== Chlorocebus sabaeus Abl interactor 2 (ABI2) ==

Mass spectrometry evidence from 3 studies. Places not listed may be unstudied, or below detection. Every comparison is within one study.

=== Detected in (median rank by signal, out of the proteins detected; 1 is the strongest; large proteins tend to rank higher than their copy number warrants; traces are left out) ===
• Vero E6 cells (Chlorocebus sabaeus with Severe acute respiratory syndrome coronavirus 2): rank 2600 of 5300 (2 studies)
• Vero E6 cells: rank 2900 of 6100 (1 study)
• COS-7 cells: rank 3900 of 7900 (1 study)